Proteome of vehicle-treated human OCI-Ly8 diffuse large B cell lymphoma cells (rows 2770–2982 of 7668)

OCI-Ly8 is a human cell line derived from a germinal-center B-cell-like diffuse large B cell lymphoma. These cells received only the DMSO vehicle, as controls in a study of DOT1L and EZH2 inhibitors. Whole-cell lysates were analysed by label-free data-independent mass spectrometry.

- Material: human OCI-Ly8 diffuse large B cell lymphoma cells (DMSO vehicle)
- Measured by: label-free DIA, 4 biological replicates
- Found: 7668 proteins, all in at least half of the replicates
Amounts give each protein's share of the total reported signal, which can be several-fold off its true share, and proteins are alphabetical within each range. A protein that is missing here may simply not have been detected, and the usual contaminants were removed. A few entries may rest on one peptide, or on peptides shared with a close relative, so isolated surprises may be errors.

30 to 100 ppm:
Gene	Protein
AACS	Acetoacetyl-CoA synthetase
ABCB10	ATP-binding cassette sub-family B member 10, mitochondrial
ACSS1	Acetyl-coenzyme A synthetase 2-like, mitochondrial
ALKBH1	Nucleic acid dioxygenase ALKBH1
ANKHD1	Ankyrin repeat and KH domain-containing protein 1
APPL1	DCC-interacting protein 13-alpha
AURKA	Aurora kinase A
BAG1	BAG family molecular chaperone regulator 1
BTF3L4	Transcription factor BTF3 homolog 4
C1D	Nuclear nucleic acid-binding protein C1D
CALCOCO2	Calcium-binding and coiled-coil domain-containing protein 2
CC2D1A	Coiled-coil and C2 domain-containing protein 1A
CC2D1B	Coiled-coil and C2 domain-containing protein 1B
CCNT1	Cyclin-T1
CD2BP2	CD2 antigen cytoplasmic tail-binding protein 2
CD86	T-lymphocyte activation antigen CD86
CDKN2AIP	CDKN2A-interacting protein
CIZ1	Cip1-interacting zinc finger protein
COPS8	COP9 signalosome complex subunit 8
CTSZ	Cathepsin Z
CWF19L1	CWF19-like protein 1
CYB5R1	NADH-cytochrome b5 reductase 1
DAD1	Dolichyl-diphosphooligosaccharide--protein glycosyltransferase subunit DAD1
DARS2	Aspartate--tRNA ligase, mitochondrial
DDX51	ATP-dependent RNA helicase DDX51
DHX35	Probable ATP-dependent RNA helicase DHX35
DIS3	Exosome complex exonuclease RRP44
DNAAF10	Dynein axonemal assembly factor 10
DPM1	Dolichol-phosphate mannosyltransferase subunit 1
EIF2B5	Translation initiation factor eIF2B subunit epsilon
ELP6	Elongator complex protein 6
ESF1	ESF1 homolog
EXOSC9	Exosome complex component RRP45
FN3KRP	Ketosamine-3-kinase
FPGS	Folylpolyglutamate synthase, mitochondrial
GATB	Glutamyl-tRNA(Gln) amidotransferase subunit B, mitochondrial
GIGYF2	GRB10-interacting GYF protein 2
GLYR1	Cytokine-like nuclear factor N-PAC
GNAI3	Guanine nucleotide-binding protein G(i) subunit alpha-3
GSDMD	Gasdermin-D
GTF3C4	General transcription factor 3C polypeptide 4
GUK1	Guanylate kinase
HACD2	Very-long-chain (3R)-3-hydroxyacyl-CoA dehydratase 2
HSP90AA4P	Putative heat shock protein HSP 90-alpha A4
IAH1	Isoamyl acetate-hydrolyzing esterase 1 homolog
IMP3	U3 small nucleolar ribonucleoprotein protein IMP3
ISYNA1	Inositol-3-phosphate synthase 1
KMT2D	Histone-lysine N-methyltransferase 2D
KYAT1	Kynurenine--oxoglutarate transaminase 1
LEO1	RNA polymerase-associated protein LEO1
LIMS1	LIM and senescent cell antigen-like-containing domain protein 1
LLPH	Protein LLP homolog
LRPAP1	Alpha-2-macroglobulin receptor-associated protein
LRSAM1	E3 ubiquitin-protein ligase LRSAM1
MAN2B1	Lysosomal alpha-mannosidase
MAU2	MAU2 chromatid cohesion factor homolog
MED15	Mediator of RNA polymerase II transcription subunit 15
METTL16	RNA N(6)-adenosine-methyltransferase METTL16
MRPS21	Small ribosomal subunit protein bS21m
MRPS24	Small ribosomal subunit protein uS3m
MTCH1	Mitochondrial carrier homolog 1
MTHFR	Methylenetetrahydrofolate reductase (NADPH)
NDUFS5	NADH dehydrogenase [ubiquinone] iron-sulfur protein 5
NEMP1	Nuclear envelope integral membrane protein 1
NFU1	NFU1 iron-sulfur cluster scaffold homolog, mitochondrial
NIF3L1/CCDC169	NIF3-like protein 1
NOL8	Nucleolar protein 8
NUFIP1	FMR1-interacting protein NUFIP1
NUP85	Nuclear pore complex protein Nup85
P4HA1	Prolyl 4-hydroxylase subunit alpha-1
PCF11	Pre-mRNA cleavage complex 2 protein Pcf11
PELO	Protein pelota homolog
PTK2B/PTK2	Protein-tyrosine kinase 2-beta
PUS7L	Pseudouridylate synthase PUS7L
PXK	PX domain-containing protein kinase-like protein
PYGB	Glycogen phosphorylase, brain form
RAB3D/RAP1A/RAP1B	Ras-related protein Rab-3D
RALBP1	RalA-binding protein 1
RASSF2	Ras association domain-containing protein 2
RIF1	Telomere-associated protein RIF1
RNMT	mRNA cap guanine-N(7) methyltransferase
SCCPDH	Saccharopine dehydrogenase-like oxidoreductase
SCO2	Protein SCO2 homolog, mitochondrial
SETD7	Histone-lysine N-methyltransferase SETD7
SH3KBP1	SH3 domain-containing kinase-binding protein 1
SLBP	Histone RNA hairpin-binding protein
SPR	Sepiapterin reductase
SSU72	RNA polymerase II subunit A C-terminal domain phosphatase SSU72
ST14	Suppressor of tumorigenicity 14 protein
STEEP1	STING ER exit protein
TCF3	Transcription factor E2-alpha
TDP1	Tyrosyl-DNA phosphodiesterase 1
TDRD7	Tudor domain-containing protein 7
THAP12	52 kDa repressor of the inhibitor of the protein kinase
TM9SF2	Transmembrane 9 superfamily member 2
TOR1AIP1	Torsin-1A-interacting protein 1
TPM1	Tropomyosin alpha-1 chain
TRIM21	E3 ubiquitin-protein ligase TRIM21
TTC4	Tetratricopeptide repeat protein 4
USP13	Ubiquitin carboxyl-terminal hydrolase 13
VPS26B	Vacuolar protein sorting-associated protein 26B
WASHC2A/WASHC2C	WASH complex subunit 2A
XPO4	Exportin-4
ZC3HC1	Zinc finger C3HC-type protein 1
ZNF22	Zinc finger protein 22

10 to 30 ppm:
Symbol	Name
ADA	Adenosine deaminase
AP3M1/AP3M2	AP-3 complex subunit mu-1
ATAD1	Outer mitochondrial transmembrane helix translocase
ATP2C1	Calcium-transporting ATPase type 2C member 1
BCL7A	B-cell CLL/lymphoma 7 protein family member A
BMP7	Bone morphogenetic protein 7
BTAF1	TATA-binding protein-associated factor 172
C11orf54	Ester hydrolase C11orf54
C19orf53	Leydig cell tumor 10 kDa protein homolog
C2orf49	Ashwin
CAPG	Macrophage-capping protein
CASP8	Caspase-8
CCDC12	Coiled-coil domain-containing protein 12
CD83	CD83 antigen
CDK9	Cyclin-dependent kinase 9
CLPTM1L	Lipid scramblase CLPTM1L
COA3	Cytochrome c oxidase assembly factor 3 homolog, mitochondrial
COX7A2L	Cytochrome c oxidase subunit 7A2-like, mitochondrial
CZIB	CXXC motif containing zinc binding protein
DCUN1D5	DCN1-like protein 5
DDX54	ATP-dependent RNA helicase DDX54
DHX36	ATP-dependent DNA/RNA helicase DHX36
DNAJC10	DnaJ homolog subfamily C member 10
DPF2	Zinc finger protein ubi-d4
EBF1	Transcription factor COE1
ECI2	Enoyl-CoA delta isomerase 2
ELAPOR1	Endosome/lysosome-associated apoptosis and autophagy regulator 1
ELL	RNA polymerase II elongation factor ELL
EMC1	ER membrane protein complex subunit 1
EMC7	Endoplasmic reticulum membrane protein complex subunit 7
ENSA	Alpha-endosulfine
EPS15L1	Epidermal growth factor receptor substrate 15-like 1
ERLIN1	Erlin-1
ESS2	Splicing factor ESS-2 homolog
EXOSC10	Exosome complex component 10
FABP6	Gastrotropin
FLAD1	FAD synthase
FMNL1	Formin-like protein 1
FNTB	Protein farnesyltransferase subunit beta
FSAF1	40S small subunit processome assembly factor 1
GBF1	Golgi-specific brefeldin A-resistance guanine nucleotide exchange factor 1
GIPC1	PDZ domain-containing protein GIPC1
GPN1	GPN-loop GTPase 1
GTF2F1	General transcription factor IIF subunit 1
HDDC2	5'-deoxynucleotidase HDDC2
HIBADH	3-hydroxyisobutyrate dehydrogenase, mitochondrial
HMMR	Hyaluronan mediated motility receptor
HRK	Activator of apoptosis harakiri
IREB2	Iron-responsive element-binding protein 2
IRF8	Interferon regulatory factor 8
ITGAL	Integrin alpha-L
KHDC4	KH homology domain-containing protein 4
KIAA1143	Uncharacterized protein KIAA1143
KIFC1	Kinesin-like protein KIFC1
KTI12	Protein KTI12 homolog
LAMTOR5	Ragulator complex protein LAMTOR5
LANCL1	Glutathione S-transferase LANCL1
MLH1	DNA mismatch repair protein Mlh1
MMAB	Corrinoid adenosyltransferase MMAB
MON2	Protein MON2 homolog
MOV10	Helicase MOV-10
MRPL12	Large ribosomal subunit protein bL12m
MRPL23	Large ribosomal subunit protein uL23m
MRPL54	Large ribosomal subunit protein mL54
MTERF3	Transcription termination factor 3, mitochondrial
NARS2	Asparaginyl-tRNA synthetase
NCBP3	Nuclear cap-binding protein subunit 3
NDC1	Nucleoporin NDC1
NEDD1	Protein NEDD1
NEDD4L	E3 ubiquitin-protein ligase NEDD4-like
NIBAN3	Protein Niban 3
NLE1	Notchless protein homolog 1
NLRP2/NLRP7	NACHT, LRR and PYD domains-containing protein 2
PDXDC1	Pyridoxal-dependent decarboxylase domain-containing protein 1
PEX14	Peroxisomal membrane protein PEX14
PLPBP	Pyridoxal phosphate homeostasis protein
PPM1B	Protein phosphatase 1B
PRELID3B	PRELI domain containing protein 3B
PTPN23	Tyrosine-protein phosphatase non-receptor type 23
RAB5B	Ras-related protein Rab-5B
RBM33	RNA-binding protein 33
ROCK1/ROCK2	Rho-associated protein kinase 1
RP2	Protein XRP2
SEPHS1	Selenide, water dikinase 1
SERINC5	Serine incorporator 5
SH3BP1/BARGIN	SH3 domain-binding protein 1
SLC25A40	Mitochondrial glutathione transporter SLC25A40
SLC39A14	Metal cation symporter ZIP14
SLC52A2	Solute carrier family 52, riboflavin transporter, member 2
SLFN11	Schlafen family member 11
SLK	STE20-like serine/threonine-protein kinase
SMPD4	Sphingomyelin phosphodiesterase 4
SP140	Nuclear body protein SP140
SPAST	Spastin
SPOUT1	28S rRNA (uridine-N(3))-methyltransferase
SPRYD4	SPRY domain-containing protein 4
STAT5A/STAT5B	Signal transducer and activator of transcription 5A
SYVN1	E3 ubiquitin-protein ligase synoviolin
TDP2	Tyrosyl-DNA phosphodiesterase 2
THOC6	THO complex subunit 6
TMEM9/TMEM9B	Proton-transporting V-type ATPase complex assembly regulator TMEM9
TSFM	Elongation factor Ts, mitochondrial
UBR7	Putative E3 ubiquitin-protein ligase UBR7
USP47	Ubiquitin carboxyl-terminal hydrolase 47
VAMP2/VAMP3	Vesicle-associated membrane protein 2
VPS33B	Vacuolar protein sorting-associated protein 33B
VTI1B	Vesicle transport through interaction with t-SNAREs homolog 1B
WTAP	Pre-mRNA-splicing regulator WTAP